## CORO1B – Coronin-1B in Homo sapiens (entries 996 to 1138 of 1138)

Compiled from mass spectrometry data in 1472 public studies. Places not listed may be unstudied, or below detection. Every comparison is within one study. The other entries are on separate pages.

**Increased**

* hydrocortisone (2.75 µM, 48 h) vs vehicle, in human H1944 lung adenocarcinoma cells grown after hormone deprivation: 1.6-fold (n=3)
* gefitinib-resistant HCC827/GR vs parental HCC827, in human HCC827 lung adenocarcinoma cells: 1.7-fold (n=3)
* CSC-enriched spheroids in serum-free 3D culture vs adherent parental cells in serum-containing medium, in human HCT116 colorectal cancer cells: 4-fold (n=3)
* MRPS27 knockout vs wild type, in human HEK293 cells: 2-fold (n=4)
* GTPBP8 knockout vs wild type, in mitochondria isolated from human HEK293 cells: 1.7-fold (n=3)
* COX6B1 knockout vs wild type, in human HEK293 cells: 1.6-fold (n=3)
* chronic heat stress 39 °C for 4 days vs 37 °C, Hsp90α knockout, in human HEK293T cells: 1.6-fold (n=3)
* day 12 of HC3X differentiation vs day 0 undifferentiated, in human induced pluripotent stem cells undergoing hepatogenic differentiation: 1.7-fold (n=4)
* HNF4A DNA-binding domain deletion vs wild type, at day 9, in hepatic progenitor cells (day 9 of differentiation) derived from human embryonic stem cells: 1.5-fold (n=4)
* venetoclax-azacitidine resistant subline vs parental, in human HL-60 acute myeloid leukemia cells: 3.4-fold (n=4)
* sodium butyrate (0.5 mM, 5 days) vs undifferentiated, in human HL-60 clone 15 cells: 1.5-fold (n=4)
* miR-940 overexpression vs control pre-miR transfection, in human HT-1080 fibrosarcoma cells: 2.3-fold (n=4)
* day 7 vs day 0 of differentiation, in human imBMEP-A immortalized bone marrow erythroid progenitor cells: quantified only in Day 7 (n=8)
* induced hepatocytes vs iPSCs, both control, in induced hepatocytes differentiated from human iPSCs in culture vs human induced pluripotent stem cells: 2.1-fold (n=5)
* day 1 vs day 0 of neuronal differentiation, in H9 human embryonic stem cells differentiating into induced neurons by NGN2 induction: 1.8-fold (n=2)
* day 2 vs day 0 of neuronal differentiation, in H9 human embryonic stem cells differentiating into induced neurons by NGN2 induction: 1.9-fold (n=2)
* day 4 vs day 0 of neuronal differentiation, in H9 human embryonic stem cells differentiating into induced neurons by NGN2 induction: 1.7-fold (n=2)
* day 6 vs day 0 of neuronal differentiation, in H9 human embryonic stem cells differentiating into induced neurons by NGN2 induction: 1.6-fold (n=2); this study has 3 more such comparisons
* iPSC-derived endothelial cells (day 21) vs undifferentiated iPSCs, in human iPSC-derived endothelial cells vs human induced pluripotent stem cells: 2.4-fold (n=3)
* day 17 of differentiation vs day 0, in human induced pluripotent stem cells differentiated into keratinocytes in culture: 2.4-fold (n=5)
* day 17 of differentiation vs day 0 iPSCs, in human Ff-I01 iPSCs differentiated into hepatocyte-like cells in 2D culture: 1.8-fold (n=2)
* day 21 of differentiation vs day 0 iPSCs, in human Ff-I01 iPSCs differentiated into hepatocyte-like cells in 2D culture: 2.1-fold (n=3)
* basal-out suspension culture vs Matrigel culture, both in differentiation medium for 6 days, in human jejunal enteroids derived from adult stem cells: 1.9-fold (n=4)
* apical-out suspension culture vs Matrigel culture, both in differentiation medium for 6 days, in human jejunal enteroids derived from adult stem cells: 2.5-fold (n=4)
* MYLIP knockdown vs non-targeting control, in lysosomes isolated by Lyso-IP from human K562 CRISPRi cells (total lysosomal extract): 1.5-fold (n=3)
* polyomavirus BK nephropathy vs stable graft function control, in formalin-fixed paraffin-embedded kidney transplant biopsies from patients: 4.1-fold (n=5, technical repeats)
* 10 nM R1881 vs ethanol vehicle, in human LNCaP cells grown in charcoal-stripped serum medium: 3.3-fold (n=3)
* day 15 of differentiation vs day 0, wild type, in human LUHMES cells differentiated towards neurons in culture: 2.5-fold (n=3)
* fibrotic honeycomb airways vs non-fibrotic control airways, in airway cells laser-microdissected from human lung tissue sections: 1.8-fold (n=6)
* M1 macrophages vs monocytes, in monocyte-derived myeloid cells from healthy human blood donors vs monocytes from healthy human blood donors: 3.7-fold (n=3)
* M2 macrophages vs monocytes, in monocyte-derived myeloid cells from healthy human blood donors vs monocytes from healthy human blood donors: 3.9-fold (n=3)
* palbociclib (7 days) vs DMSO, in serum-containing medium, in human MDA-MB-231 breast cancer cells: 1.9-fold (n=2)
* palbociclib (7 days) vs DMSO, serum-free medium for the last 24 h, in human MDA-MB-231 breast cancer cells: 1.9-fold (n=3)
* palbociclib (7 days) vs DMSO, in serum-free culture medium of human MDA-MB-231 breast cancer cells: 1.9-fold (n=3)
* MDA-MB-231 triple-negative breast cancer cells vs non-tumorigenic MCF-10A cells, in human MDA-MB-231 breast cancer cells vs human MCF-10A breast epithelial cells: 2.5-fold (n=9)
* pomalidomide (24 h) vs DMSO, in human MM.1S multiple myeloma cells: 2.8-fold (n=2)
* YKL-06-102 (24 h) vs DMSO, in human MM.1S multiple myeloma cells: 2.6-fold (n=2)
* DOT1L inhibitor plus EZH2 inhibitor vs DMSO, in human OCI-Ly18 diffuse large B cell lymphoma cells: 1.9-fold (n=4)
* pancreatic ductal adenocarcinoma vs normal, in formalin-fixed paraffin-embedded pancreas tissue from people: 1.8-fold (n=9)
* PC3 prostate cancer cells vs benign RWPE-1 cells, both in MEM, in human PC3 prostate cancer cells vs human RWPE-1 benign prostate epithelial cells: 2.2-fold (n=3)
* day 3 vs day 0 of neuronal induction, 2D culture, in human ReNcell neural stem cells differentiated into neurons: 1.5-fold (n=2)
* day 8 vs day 0 of neuronal induction, 2D culture, in human ReNcell neural stem cells differentiated into neurons: 1.8-fold (n=2)
* day 18 vs day 0 of neuronal induction, 2D culture, in human ReNcell neural stem cells differentiated into neurons: 1.7-fold (n=2)
* FLCN knockout vs FLCN wild-type, in human RPTEC/TERT1 renal proximal tubular epithelial cells: 1.7-fold (n=3)
* retinoic acid (7 days) vs vehicle, in human SH-SY5Y neuroblastoma cells: 1.6-fold (n=3)
* FT671 vs DMSO, undifferentiated, in human SH-SY5Y neuroblastoma cells: 2.1-fold (n=3)
* leiomyosarcoma vs undifferentiated pleomorphic sarcoma, in formalin-fixed paraffin-embedded soft tissue sarcoma tumours from patients: 2.5-fold (n=10)
* PMA-differentiated M0 macrophages vs undifferentiated THP-1 monocytes, in PMA-differentiated human THP-1 macrophages vs human THP-1 cells: 2.4-fold (n=3)
* DON plus prostratin vs untreated, in human U937 promonocytic cells: 1.3-fold (n=3)
* 1 nM R1881 for 14 h vs DMSO, in human VCaP prostate cancer cells after 2 days in hormone-deprived medium: 1.7-fold (n=3)
* 1 nM R1881 for 28 h vs DMSO, in human VCaP prostate cancer cells after 2 days in hormone-deprived medium: 3.7-fold (n=3)

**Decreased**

* term vs second trimester gestation, in extracellular vesicles isolated from human amniotic fluid: 1.8-fold (n=6)
* 7 days storage vs immediate processing, citrate tube, in large extracellular vesicles isolated from blood plasma of healthy adults: 5.1-fold (n=3)
* 3D culture vs 2D culture, in human C3A hepatocellular carcinoma cells: 1.8-fold (n=3)
* ERRα shRNA knockdown vs control shRNA, in human Caki-1 clear cell renal carcinoma cells: 1.7-fold (n=3)
* 96 h after BCR stimulation vs before stimulation, in primary chronic lymphocytic leukemia B cells from peripheral blood of patients, cultured ex vivo: 1.9-fold (n=6)
* polychromatophilic stage vs late basophilic stage, in FACS-sorted erythroid cells from in vitro differentiation of human CD34+ hematopoietic stem and progenitor cells: 1.5-fold (n=4)
* orthochromatic stage vs polychromatophilic stage, in FACS-sorted erythroid cells from in vitro differentiation of human CD34+ hematopoietic stem and progenitor cells: 1.6-fold (n=4)
* AAV5 triple transfection (72 h) vs mock transfection, in human FreeStyle 293-F (HEK293) suspension cells: 1.8-fold (n=3)
* PNPLA3-I148M vs wild-type PNPLA3, in human Hep3B hepatoma cells with endogenous PNPLA3 (HiBiT-tagged): 1.4-fold (n=8)
* PNPLA3-I148M vs wild-type PNPLA3, both treated with oleic acid for 16 h, in human Hep3B hepatoma cells with endogenous PNPLA3 (HiBiT-tagged): 1.3-fold (n=8)
* DMAG-17 (3 days) vs untreated, in proliferative early-passage human IMR90 lung fibroblasts: 1.5-fold (n=3)
* iPSC 201B7 vs parental dermal fibroblasts, in human induced pluripotent stem cells 201B7 vs human dermal fibroblasts HDF1388 in culture: 2.5-fold (n=3)
* aneurysm tissue without thrombus vs control aorta, in infrarenal abdominal aorta tissue from human adults: 2-fold (n=5)
* day 60 vs day 5 of maturation, wild type, in human iPSC-derived cardiomyocytes: 2.4-fold (n=3)
* day 60 vs day 5 of maturation, cTnC D65A mutant, in human iPSC-derived cardiomyocytes: 1.8-fold (n=3)
* activation for 18 h vs unstimulated, in human Jurkat T cells: 1.5-fold (n=3)
* chronic BRAF-inhibitor resistant vs parental, both DMSO-treated, in human K029A melanoma cells: 1.3-fold (n=3)
* ATP6V1E1 knockdown vs non-targeting control, in lysosomes isolated by Lyso-IP from human K562 CRISPRi cells (total lysosomal extract): 1.6-fold (n=3)
* imatinib-resistant ImR vs parental K562, both drug-free, in human K562 chronic myeloid leukemia cells and their imatinib-resistant derivative ImR: 1.4-fold (n=4)
* wild-type FLI1 overexpression vs empty vector, in human MEG-01 megakaryoblastic cells: 1.6-fold (n=4)
* CAF-induced MDSC vs immature dendritic cells, in monocyte-derived myeloid cells from healthy human blood donors: 1.6-fold (n=3)
* KSFM vs MEM culture medium in RWPE-1 cells, in human RWPE-1 benign prostate epithelial cells: 1.5-fold (n=3)
* 2 days after wounding vs 1 day after wounding, in full-thickness skin biopsies from leg wounds of healthy older adults: 1.3-fold (n=14)
* periprosthetic joint infection vs non-infectious arthroplasty failure, in sonicate fluid from arthroplasty components removed at revision surgery from people: 1.9-fold (n=24)
* FB23-2 (8 µM, 24 h) vs DMSO, in patient-derived SU-DIPGXIII diffuse midline glioma cells: 1.6-fold (n=3)
* CPSF6 knockdown vs non-silencing control, both at 37 °C, in human U-2 OS osteosarcoma cells: 1.9-fold (n=4)
* CPSF6 knockdown vs non-silencing control, both at 32 °C, in human U-2 OS osteosarcoma cells: 1.6-fold (n=4)
* CPSF6 knockdown vs non-silencing control, both at 39 °C, in human U-2 OS osteosarcoma cells: 1.6-fold (n=4)

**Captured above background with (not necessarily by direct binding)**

* IQGAP3 promoter region 1 DNA pull-down vs control pull-down, in biotinylated DNA pull-downs from nuclear extracts of human glioblastoma stem cells: quantified only in promoter region 1 (n=2)
* IQGAP3 promoter region 2 DNA pull-down vs control pull-down, in biotinylated DNA pull-downs from nuclear extracts of human glioblastoma stem cells: quantified only in promoter region 2 (n=2)
* anti-Protrudin immunoprecipitation vs no-antibody control, in immunoprecipitates from DSP-crosslinked human HCT116 cells: 2.9-fold (n=3)
* FLAG-BGRL pull-down vs empty vector, in anti-FLAG pull-downs from human HCT116 cells: 3.4-fold (n=6)
* BirA*-FLAG-HDLBP induced (doxycycline) vs uninduced, both with biotin, in streptavidin pull-downs of biotinylated proteins from human HEK293 Flp-In T-REx cells carrying BirA*-FLAG-HDLBP: 110-fold (n=2)
* nsp1-BioID2 pull-down vs BioID2-HA control pull-down, in streptavidin pull-downs of biotinylated proteins from human HEK293 cells expressing BioID2 fusions: 17-fold (n=2)
* GFP-NRBP1 pull-down vs wild-type cells (no GFP), untreated, in anti-GFP pull-downs from human HEK293 cells: 2.8-fold (n=5, technical repeats)
* Myc-BirA*-PARP-7 proximity labeling vs GFP-PARP-7 control, in NeutrAvidin pull-downs of biotinylated proteins from human HEK293T cells overexpressing PARP-7 fusion proteins: quantified only in BirA*-PARP-7 (n=2)
* PSMA4-BirA* pull-down vs BirA* alone, in streptavidin pull-downs from human HEK293T (Flp-In T-REx 293) cells with tetracycline-induced expression of the biotin ligase BirA*, grown with biotin: 2.7-fold (n=4)
* MCP-BEL1-VP16x2 pull-down vs unfused MCP pull-down, in anti-FLAG pull-downs from human HEK293T cells expressing dCas9 and a CXCR4-targeting gRNA: quantified only in BEL1-VP16x2 (n=4)
* MCP-VP16x2-BEL1 pull-down vs unfused MCP pull-down, in anti-FLAG pull-downs from human HEK293T cells expressing dCas9 and a CXCR4-targeting gRNA: quantified only in VP16x2-BEL1 (n=4)
* FLAG-BGRL pull-down vs empty vector, in anti-FLAG pull-downs from human HKE3 cells: 5-fold (n=8)
* Coronin 1B-GFP pull-down vs GFP alone, in GFP-Trap pull-downs from human dermal microvascular endothelial HMEC cells: 320-fold (n=4)
* anti-AAK1 IP from wild-type vs AAK1 knockout cells, in anti-AAK1 immunoprecipitates from human hTERT RPE1 cells: 13-fold (n=4)
* IFNAR1-TurboID vs Lyn11-GFP-TurboID, no IFN-α2, in streptavidin pull-downs of biotinylated proteins from human MRC-5/hTERT lung fibroblasts expressing TurboID fusions: 5.1-fold (n=2)
* IFNAR1-TurboID vs Lyn11-GFP-TurboID, both with IFN-α2 for 20 min, in streptavidin pull-downs of biotinylated proteins from human MRC-5/hTERT lung fibroblasts expressing TurboID fusions: 5-fold (n=3)
* IFNAR2-TurboID vs Lyn11-GFP-TurboID, no IFN-α2, in streptavidin pull-downs of biotinylated proteins from human MRC-5/hTERT lung fibroblasts expressing TurboID fusions: 12-fold (n=3)
* IFNAR2-TurboID vs Lyn11-GFP-TurboID, both with IFN-α2 for 20 min, in streptavidin pull-downs of biotinylated proteins from human MRC-5/hTERT lung fibroblasts expressing TurboID fusions: 13-fold (n=3)
* BirA-KINDLIN3 vs wild type, both with biotin, in streptavidin pull-downs from human NB4 promyelocytic leukemia cells differentiated with ATRA for 7 days: 1000-fold (n=3)
* BirA-KINDLIN3 vs wild type, both without added biotin, in streptavidin pull-downs from human NB4 promyelocytic leukemia cells differentiated with ATRA for 7 days: 230-fold (n=3)

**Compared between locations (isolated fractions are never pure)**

* embryonal carcinoma cells vs foreskin fibroblasts, in Homo sapiens: 1.8-fold lower (n=3)
* late vs early endosomes, infected without amphotericin B, in Homo sapiens A549 cells: 1.7-fold lower (n=3)
* anion exchange early peak vs protein extract, in guanidine-HCl extracts of thoracic aortic aneurysm tissue from patients: 2.3-fold higher (n=3)
* anion exchange late peak vs protein extract, in guanidine-HCl extracts of thoracic aortic aneurysm tissue from patients: 2-fold higher (n=4)
* immune-enriched vs tumor-enriched cellular neighborhood, in archival FFPE triple-negative breast cancer tissue, laser-microdissected cellular neighborhoods: 1.7-fold higher (n=4)
* membrane/organelle fraction vs cytosol, resting cells, in Homo sapiens CD4+ T cells: 1.8-fold lower (n=3)
* isolated cerebral vessels vs bulk cortical tissue, in cortical brain tissue of healthy adult humans: 2.6-fold lower (n=4)
* nucleus vs cytoplasm in mock-infected cells, in Homo sapiens cultured cells: 4.9-fold higher (n=4)
* cultured fibroblasts vs cultured keratinocytes, in Homo sapiens: 2.4-fold higher (n=5)
* embryonic stem cells vs foreskin fibroblasts, in Homo sapiens: 2-fold lower (n=3)
* fibroblastic foci vs IPF alveoli, in laser-capture microdissected formalin-fixed lung tissue from humans: 2.1-fold higher (n=12)
* fibroblasts vs iPSCs, in Homo sapiens: 1.7-fold higher (n=3)
* foreskin fibroblasts vs H9 embryonic stem cells, in Homo sapiens: 1.5-fold higher (n=3)
* foreskin fibroblasts vs HS980 embryonic stem cells, in Homo sapiens: 1.5-fold higher (n=3)
* immortalized HCMEC/D3 cells vs primary HBMVEC, in Homo sapiens: 1.5-fold lower (n=3)
* microsomes vs cell lysate, in human HEK293T cells expressing cleavable epitope-tagged REEP5: 1.9-fold lower (n=3)
* microsomes vs cell lysate, in human HEK293T cells expressing cleavable epitope-tagged SEC61b: 1.6-fold lower (n=3)
* hepatic stellate cells vs hepatocytes, in Homo sapiens: 2.8-fold higher (n=3)
* HepG2 cells vs PH5CH hepatocytes, in Homo sapiens: 1.6-fold lower (n=3)
* HT-29 cells vs iPSCs, in Homo sapiens: 1.9-fold higher (n=3)
* Huh-7 Lunet hepatoma cells vs HEK293 cells, in Homo sapiens: 5.9-fold higher (n=4)
* HUVECs vs iPSCs, in Homo sapiens: 2-fold higher (n=3)
* neurites vs somata, wild-type ZNF804A, in Homo sapiens iPSC-derived cortical neurons: 1.7-fold higher (n=5)
* KURAMOCHI vs OVSAHO cells, in Homo sapiens: 2.1-fold higher (n=6)
* KURAMOCHI vs NIHOVCAR3 cells, in Homo sapiens: 1.8-fold higher (n=6)
* CD44-negative GLAST-negative oligodendrocyte-like cells vs CD44-positive GLAST-positive astrocyte-like cells, in sorted cells of the IDH1-mutant astrocytoma-derived line LGG275 after growth factor withdrawal: 1.6-fold lower (n=3)
* liver sinusoidal endothelial cells vs hepatocytes, in Homo sapiens: 2.5-fold higher (n=3)
* MCF-7 vs HEK293 cells, in Homo sapiens: 3.8-fold higher (n=3)
* MDA-MB-453 exosomes vs MCF7 exosomes, in Homo sapiens extracellular vesicles: 7.6-fold higher (n=4)
* monocytes vs CD8+ T cells, in Homo sapiens: quantified only in Monocytes (n=4)
* extracellular vesicle fraction vs soluble factor fraction, in serum-free conditioned medium of human MRC5 lung fibroblasts: 4.2-fold lower (n=5)
* nucleus vs whole cell input, in human neural stem cells: 2.5-fold higher (n=4)
* nucleus vs cytosol, in human neural stem cells: 2.5-fold higher (n=4)
* small extracellular vesicles vs cell lysate, in human SW480 colorectal cancer cells: 2-fold higher (n=3)
* large extracellular vesicles vs cell lysate, in human SW480 colorectal cancer cells: 2-fold higher (n=3)
* small membrane-bound remnants vs cell lysate, in human SW480 colorectal cancer cells: 1.7-fold higher (n=3)
* small extracellular vesicles vs cell lysate, in human SW620 colorectal cancer cells: 4.2-fold higher (n=3)
* large extracellular vesicles vs cell lysate, in human SW620 colorectal cancer cells: 5-fold higher (n=3)
* small membrane-bound remnants vs cell lysate, in human SW620 colorectal cancer cells: 2.7-fold higher (n=3)
* white matter vs cortex in control brain, in laser-microdissected formalin-fixed post-mortem human brain tissue: 2.2-fold higher (n=3)

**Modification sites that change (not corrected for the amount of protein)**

* S413 phosphorylation (Q9BR76): 10% serum (10 min) vs untreated, in human cardiac myocytes (HCM) in culture: 2.4-fold higher (n=4)
* S413 phosphorylation (Q9BR76): 10% serum (10 min) vs untreated, in human DLD-1 cells: 1.9-fold higher (n=4)
* S413 phosphorylation (Q9BR76): 10% serum (10 min) vs untreated, in human ML-1 cells: 81-fold higher (n=4)
* S441 phosphorylation (Q9BR76): 10% serum (10 min) vs untreated, in human BT-474 cells: 96-fold lower (n=4)